**Mus musculus Slit1 (Slit homolog 1 protein)**

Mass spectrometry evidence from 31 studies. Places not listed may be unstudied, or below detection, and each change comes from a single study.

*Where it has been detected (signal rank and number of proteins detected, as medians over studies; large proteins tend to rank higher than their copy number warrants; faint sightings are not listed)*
- primary neurons  #3000 of 9200 (1 study)
- dentate gyrus  #2600 of 4700 (1 study)
- cerebral cortex  #3600 of 8600 (1 study)
- dorsal root ganglion  #3500 of 7900 (3 studies, 3100 to 5800)
- cortical neurons  #3100 of 6000 (5 studies, 720 to 3800)
- hippocampus  #3200 of 5600 (12 studies, middle half 2600 to 3500)
- cultured hippocampal neurons  #3100 of 4400 (1 study)
- cortical neurons (Mus musculus with West Nile virus)  #3300 of 4800 (1 study)
- thalamus  #4600 of 8800 (1 study)
- brain  #4700 of 6900 (3 studies, 4000 to 5500)
- hippocampal neurons  #4900 of 7300 (2 studies, 4400 to 5400)

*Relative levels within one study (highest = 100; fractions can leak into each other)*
- dorsal root ganglion 100, dorsal spinal cord 16

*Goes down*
- cultured dorsal root ganglion explants of adult wild-type mice; oxaliplatin (50 uM, 48 h) vs vehicle: 1.8x (n=4)
- cultured dorsal root ganglion explants of adult wild-type mice; oxaliplatin (25 uM, 48 h) vs vehicle: 1.6x (n=4)

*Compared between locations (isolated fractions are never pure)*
- Mus musculus; dorsal spinal cord vs dorsal root ganglia: 5.7x lower (n=6)
- mouse neural stem cells; nucleus vs whole cell input: 1.8x higher (n=4)
- mouse neural stem cells; nucleus vs cytosol: 1.7x higher (n=4)